Title: Zinc finger deletion and the RH3 interactome in Arabidopsis thaliana leaves after Pseudomonas syringae DC3000 hrcC- inoculation

RH3 is an Arabidopsis DEAD-box RNA helicase carrying a zinc finger domain that the study links to ubiquitin binding and immune activation. Plants expressing YFP-tagged RH3 lacking this domain were compared with plants expressing full-length YFP-RH3, after leaf inoculation with Pseudomonas syringae pv. tomato DC3000 hrcC-, a strain that delivers no type III effectors. Proteins were pulled down with anti-GFP beads eight hours after inoculation.

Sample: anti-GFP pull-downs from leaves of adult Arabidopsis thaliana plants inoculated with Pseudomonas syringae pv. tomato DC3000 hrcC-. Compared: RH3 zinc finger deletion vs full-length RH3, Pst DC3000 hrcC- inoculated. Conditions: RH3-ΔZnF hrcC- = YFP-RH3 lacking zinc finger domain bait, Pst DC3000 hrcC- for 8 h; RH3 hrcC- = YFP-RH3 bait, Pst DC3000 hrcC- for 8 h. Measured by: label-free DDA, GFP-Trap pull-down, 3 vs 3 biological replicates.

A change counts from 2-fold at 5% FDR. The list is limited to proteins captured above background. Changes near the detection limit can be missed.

Of 6121 proteins compared, 10 were higher and 160 lower in “RH3-ΔZnF hrcC-” than in “RH3 hrcC-”.

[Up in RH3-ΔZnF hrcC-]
Radical SAM superfamily protein (At2g39670): 3.3-fold, 3/3 agree; NOL1/NOP2/sun family protein / antitermination NusB domain-containing protein (TRM4E): 3.1-fold, 3/3 agree; CRM-domain containing factor CFM2, chloroplastic (CFM2): 2.8-fold, 3/3 agree; LEAF RUST 10 DISEASE-RESISTANCE LOCUS RECEPTOR-LIKE PROTEIN KINASE-like 2.5 (LRK10L-2.5): 2.5-fold, 3/3 agree; CRS1 / YhbY (CRM) domain-containing protein (EMB1865): 2.5-fold, 3/3 agree; Protein PHYLLO, chloroplastic (PHYLLO): 2.3-fold, 3/3 agree; Protein PALE CRESS, chloroplastic (PAC): 2.2-fold, 3/3 agree; RAP domain-containing protein, chloroplastic (RAP): 2.2-fold, 3/3 agree; Transcription termination factor MTERF8, chloroplastic (MTERF8): 2.1-fold, 3/3 agree; Probable xyloglucan endotransglucosylase/hydrolase protein 18 (XTH18): 2-fold, 2/2 agree.

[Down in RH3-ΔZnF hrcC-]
Large ribosomal subunit protein bL32c (rpl32): 8.7-fold, 3/3 agree; Small ribosomal subunit protein bTHXc (RPS31): 6.8-fold, 3/3 agree; Photosystem I reaction center subunit psaK, chloroplastic (PSAK): 6.6-fold, 3/3 agree; Small ribosomal subunit protein bS20c (RPS20): 5.6-fold, 3/3 agree; Large ribosomal subunit protein bL20c (rpl20): 5.3-fold, 3/3 agree; Small ribosomal subunit protein uS17c (RPS17): 4.8-fold, 3/3 agree; Protein trichome birefringence-like 39 (TBL39): 4.8-fold, 3/3 agree; Small ribosomal subunit protein uS13c (RPS13): 4.6-fold, 3/3 agree; Large ribosomal subunit protein uL29c (RPL29): 4.2-fold, 3/3 agree; Small ribosomal subunit protein uS7cz/uS7cy (rps7-A): 4.2-fold, 3/3 agree; Large ribosomal subunit protein bL28c (RPL28): 4.1-fold, 3/3 agree.
Large ribosomal subunit protein bL19cz (At4g17560): 4-fold, 3/3 agree; Large ribosomal subunit protein bL17c (RPL17): 3.8-fold, 3/3 agree; Large ribosomal subunit protein uL15c (RPL15): 3.8-fold, 3/3 agree; Large ribosomal subunit protein uL2cz/uL2cy (rpl2-A): 3.8-fold, 3/3 agree; Small ribosomal subunit protein uS9c (RPS9): 3.8-fold, 3/3 agree; Large ribosomal subunit protein bL21c (RPL21): 3.8-fold, 3/3 agree; Small ribosomal subunit protein uS4c (rps4): 3.6-fold, 3/3 agree; Actin T1-like protein (At3g09860): 3.6-fold, 3/3 agree; Large ribosomal subunit protein bL19cy (At5g47190): 3.5-fold, 3/3 agree; Small ribosomal subunit protein eS24y (RPS24B): 3.5-fold, 3/3 agree; Small ribosomal subunit protein uS14c (rps14): 3.5-fold, 3/3 agree.
Protein RDM16 (RDM16): 3.4-fold, 3/3 agree; Small ribosomal subunit protein cS22 (PSRP2): 3.3-fold, 3/3 agree; Large ribosomal subunit protein uL3c (RPL3A): 3.3-fold, 3/3 agree; Large ribosomal subunit protein uL4c (RPL4): 3.3-fold, 3/3 agree; Small ribosomal subunit protein eS8z (RPS8A): 3.2-fold, 3/3 agree; Large ribosomal subunit protein bL27c (RPL27): 3.2-fold, 3/3 agree; Small ribosomal subunit protein uS15z (RPS13A/RPS13B): 3.2-fold, 3/3 agree; Large ribosomal subunit protein cL37 (PSRP5): 3.2-fold, 3/3 agree; Large ribosomal subunit protein uL14c (rpl14): 3.1-fold, 3/3 agree; Small ribosomal subunit protein mS77 (rPPR2) (NFD5): 3.1-fold, 3/3 agree; DEK domain-containing chromatin-associated protein 3 (DEK3): 3.1-fold, 3/3 agree.
Large ribosomal subunit protein eL13z (RPL13B): 3.1-fold, 3/3 agree; Small ribosomal subunit protein uS15c (rps15): 3-fold, 3/3 agree; Probable pectate lyase 8 (At3g07010): 3-fold, 3/3 agree; Large ribosomal subunit protein eL32z (RPL32A): 3-fold, 3/3 agree; Serine/arginine-rich splicing factor SR34A (SR34A): 3-fold, 3/3 agree; Putative DNA-binding protein At1g48610 (At1g48610): 2.9-fold, 3/3 agree; Large ribosomal subunit protein eL19x (RPL19A): 2.9-fold, 3/3 agree; Galactose oxidase/kelch repeat superfamily protein (At5g18590): 2.9-fold, 2/2 agree; Large ribosomal subunit protein eL15y (RPL15B): 2.9-fold, 3/3 agree; At4g22010 (SKS4): 2.9-fold, 3/3 agree; Small ribosomal subunit protein eS24z (RPS24A): 2.9-fold, 3/3 agree.
Small ribosomal subunit protein uS17x (RPS11C): 2.9-fold, 3/3 agree; Large ribosomal subunit protein uL13c (RPL13): 2.8-fold, 3/3 agree; Small ribosomal subunit protein uS17z (RPS11A): 2.8-fold, 3/3 agree; Tubulin alpha-5 chain (TUBA5): 2.8-fold, 3/3 agree; Large ribosomal subunit protein eL30z (RPL30A): 2.8-fold, 3/3 agree; Large ribosomal subunit protein uL29w (RPL35D): 2.8-fold, 3/3 agree; Small ribosomal subunit protein uS2c (rps2): 2.8-fold, 3/3 agree; Large ribosomal subunit protein uL16c (rpl16): 2.8-fold, 3/3 agree; 25S rRNA (cytosine-C(5))-methyltransferase NOP2A (NOP2A): 2.8-fold, 3/3 agree; DEK domain-containing chromatin-associated protein 4 (DEK4): 2.7-fold, 3/3 agree; Translation initiation factor eIF2B subunit gamma (At5g19485): 2.7-fold, 3/3 agree.
Mitochondrial pyruvate carrier 1 (MPC1): 2.7-fold, 3/3 agree; Large ribosomal subunit protein uL15x (RPL27AC): 2.7-fold, 3/3 agree; Putative H/ACA ribonucleoprotein complex subunit 1-like protein 1 (At3g03920): 2.7-fold, 3/3 agree; Probable pectate lyase 20 (At5g48900): 2.6-fold, 3/3 agree; bZIP transcription factor 16 (BZIP16): 2.6-fold, 3/3 agree; Ubiquitin carboxyl-terminal hydrolase (UCH1): 2.6-fold, 3/3 agree; Large ribosomal subunit protein uL6c (RPL6): 2.6-fold, 3/3 agree; Phospholipase-like protein (PEARLI 4) family protein (At4g38550): 2.6-fold, 3/3 agree; Small ribosomal subunit protein bS18c (rps18): 2.6-fold, 3/3 agree; Large ribosomal subunit protein eL36z (RPL36A): 2.6-fold, 3/3 agree; Large ribosomal subunit protein eL37y (RPL37B): 2.6-fold, 3/3 agree.
Phospholipase-like protein (PEARLI 4) family protein (At2g20950): 2.5-fold, 3/3 agree; Large ribosomal subunit protein uL22c (rpl22): 2.5-fold, 3/3 agree; Large ribosomal subunit protein eL34y (RPL34B): 2.5-fold, 3/3 agree; Small ribosomal subunit protein uS11c (rps11): 2.5-fold, 3/3 agree; RNA-binding (RRM/RBD/RNP motifs) family protein (RS41): 2.5-fold, 3/3 agree; AT3g09850/F8A24_10 (F8A24.10): 2.5-fold, 3/3 agree; Adenine nucleotide alpha hydrolases-like superfamily protein (At2g47710): 2.5-fold, 3/3 agree; Serine/arginine-rich splicing factor RSZ22 (RSZ22): 2.5-fold, 3/3 agree; Large ribosomal subunit protein uL30y (RPL7B): 2.4-fold, 3/3 agree; Large ribosomal subunit protein uL1y (RPL10AB): 2.4-fold, 3/3 agree; Small ribosomal subunit protein uS8c (rps8): 2.4-fold, 3/3 agree.
At3g52500 (F22O6_120): 2.4-fold, 3/3 agree; Vacuolar fusion protein MON1 homolog (MON1): 2.4-fold, 3/3 agree; Putative wall-associated receptor kinase-like 11 (WAKL11): 2.4-fold, 3/3 agree; DEAD-box ATP-dependent RNA helicase 40 (RH40): 2.4-fold, 3/3 agree; Nucleusenvelope protein (At2g43630): 2.4-fold, 3/3 agree; 14-3-3-like protein GF14 mu (GRF9): 2.4-fold, 3/3 agree; Alcohol dehydrogenase transcription factor Myb/SANT-like family protein (At2g44730): 2.4-fold, 3/3 agree; Large ribosomal subunit protein uL10c (RPL10): 2.4-fold, 3/3 agree; COP1-interacting protein-like protein (MNL12.14): 2.4-fold, 3/3 agree; RNA-directed DNA methylation 4 (RDM4): 2.4-fold, 3/3 agree; Casein kinase II subunit beta-3 (CKB3): 2.3-fold, 3/3 agree.
Eukaryotic translation initiation factor 3 subunit C (TIF3C1): 2.3-fold, 3/3 agree; C-terminal binding protein AN (AN): 2.3-fold, 3/3 agree; Dehydrin HIRD11 (HIRD11): 2.3-fold, 3/3 agree; Protein LURP-one-related 15 (At5g01750): 2.3-fold, 3/3 agree; 60S ribosomal protein L18A-1 (RPL18AA): 2.3-fold, 3/3 agree; Large ribosomal subunit protein uL29z (RPL35A): 2.3-fold, 3/3 agree; DCD (Development and Cell Death) domain protein (At2g32910): 2.3-fold, 3/3 agree; ARM repeat superfamily protein (At3g17340): 2.3-fold, 3/3 agree; Histone-binding protein MSI1 (MSI1): 2.3-fold, 3/3 agree; At2g44720/F16B22.21 (At2g44710): 2.2-fold, 3/3 agree; Exocyst complex component EXO70B1 (EXO70B1): 2.2-fold, 3/3 agree.
Reticulon-like protein B1 (RTNLB1): 2.2-fold, 3/3 agree; Sequence-specific DNA binding transcription factor (At3g58630): 2.2-fold, 3/3 agree; Alcohol dehydrogenase transcription factor Myb/SANT-like family protein (At3g24490): 2.2-fold, 2/2 agree; RNA demethylase ALKBH9B (ALKBH9B): 2.2-fold, 3/3 agree; Tetratricopeptide repeat (TPR)-like superfamily protein (TPR8): 2.2-fold, 3/3 agree; Small ribosomal subunit protein uS13z/uS13y/uS13x (RPS18A): 2.2-fold, 3/3 agree; Aspartyl protease family protein 2 (APF2): 2.2-fold, 3/3 agree; Large ribosomal subunit protein eL20x (RPL18AC): 2.2-fold, 3/3 agree; Large ribosomal subunit protein uL24z (RPL26A): 2.2-fold, 3/3 agree; Probable eukaryotic translation initiation factor 5-1 (At1g36730): 2.2-fold, 2/2 agree; Large ribosomal subunit protein eL6x (RPL6C): 2.2-fold, 3/3 agree.
Small nuclear ribonucleoprotein SmD1b (SMD1B): 2.2-fold, 3/3 agree; PHD finger protein ALFIN-LIKE 7 (AL7): 2.2-fold, 3/3 agree; Large ribosomal subunit protein eL6z (RPL6A): 2.2-fold, 3/3 agree; Uncharacterized protein T5P19_60 (T5P19_60): 2.2-fold, 3/3 agree; Small ribosomal subunit protein eS25w (RPS25E): 2.1-fold, 3/3 agree; Putative rRNA methyltransferase (TRM7B): 2.1-fold, 3/3 agree; Protein ENHANCED DISEASE RESISTANCE 4 (EDR4): 2.1-fold, 3/3 agree; Serine/arginine-rich splicing factor RS2Z33 (RS2Z33): 2.1-fold, 3/3 agree; Nucleosome assembly protein 1;2 (NAP1;2): 2.1-fold, 3/3 agree; Serine/threonine-protein phosphatase 2A 65 kDa regulatory subunit A beta isoform (PP2AA2): 2.1-fold, 3/3 agree; Ubiquitin-conjugating enzyme E2 6 (UBC6): 2.1-fold, 3/3 agree.
Expansin-A6 (EXPA6): 2.1-fold, 3/3 agree; COP1-interacting protein 7 (CIP7): 2.1-fold, 3/3 agree; Protein kinase superfamily protein (DYRKP-2A): 2.1-fold, 3/3 agree; Large ribosomal subunit protein uL3z (ARP1): 2.1-fold, 3/3 agree; Protein IQ-DOMAIN 23 (IQD23): 2.1-fold, 3/3 agree; FACT complex subunit SPT16 (SPT16): 2.1-fold, 3/3 agree; PHD finger protein ALFIN-LIKE 2 (AL2): 2.1-fold, 3/3 agree; Probable histone H2AXa (At1g08880): 2.1-fold, 2/2 agree; Trihelix transcription factor ASIL2 (ASIL2): 2.1-fold, 3/3 agree; Large ribosomal subunit protein eL8y (RPL7AB): 2.1-fold, 3/3 agree; Putative transcription elongation factor SPT5 homolog 1 (At4g08350): 2.1-fold, 3/3 agree.
DnaJ protein ERDJ2A (ERDJ2A): 2.1-fold, 3/3 agree; At5g55210 (MCO15.16): 2.1-fold, 3/3 agree; Eukaryotic translation initiation factor 3 subunit K (TIF3K1): 2.1-fold, 3/3 agree; Arogenate dehydratase/prephenate dehydratase 1, chloroplastic (ADT1): 2.1-fold, 3/3 agree; SWI/SNF complex subunit SWI3A (SWI3A): 2.1-fold, 3/3 agree; Large ribosomal subunit protein eL19y (RPL19C): 2-fold, 3/3 agree; Large ribosomal subunit protein eL18y (RPL18B): 2-fold, 3/3 agree; Calmodulin-like protein 12 (CML12): 2-fold, 3/3 agree; Telomere repeat-binding factor 1 (TRB1): 2-fold, 3/3 agree; E3 SUMO-protein ligase SIZ1 (SIZ1): 2-fold, 3/3 agree; H/ACA ribonucleoprotein complex subunit 4 (CBF5): 2-fold, 3/3 agree.
SWI/SNF complex component SNF12 homolog (At5g14170): 2-fold, 3/3 agree; F-box/LRR-repeat protein At3g03030 (At3g03030): 2-fold, 2/2 agree; Large ribosomal subunit protein eL18x (RPL18C): 2-fold, 3/3 agree; G-box-binding factor 1 (GBF1): 2-fold, 3/3 agree; FIP1[V]-like protein (FIP1[V]): 2-fold, 3/3 agree; BTB/POZ domain-containing protein At4g08455 (At4g08455): 2-fold, 3/3 agree; Vacuolar fusion protein CCZ1 homolog A (CCZ1A): 2-fold, 3/3 agree.

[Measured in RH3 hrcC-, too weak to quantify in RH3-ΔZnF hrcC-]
Phox (PX) domain-containing protein (At2g25350): 3/3 replicates; Myosin-binding protein 3 (MYOB3): 3/3 replicates; AT4g22740/T12H17_130 (At4g22740): 3/3 replicates; C2H2-like zinc finger protein (At4g25610): 3/3 replicates; Transcriptional factor B3 family protein (At2g24690): 3/3 replicates; At4g01700 (At4g01700): 3/3 replicates; Transcription termination factor MTERF4, chloroplastic (MTERF4): 3/3 replicates; Homeobox-leucine zipper protein ATHB-16 (ATHB-16): 3/3 replicates; Protein BASIC PENTACYSTEINE6 (BPC6): 3/3 replicates; Translation machinery-associated protein 22 (At5g11900): 3/3 replicates.

Without the zinc finger, RH3 recovers much less of many plastid ribosomal proteins from both subunits (bL32c, bTHXc, bS20c, bL20c) and of the photosystem I subunit PsaK. In contrast, chloroplast RNA-processing factors such as the CRM-domain proteins CFM2 and EMB1865, PALE CRESS and MTERF8 are recovered somewhat more. The two baits are expressed in separate transgenic lines, so line-specific differences in expression can contribute.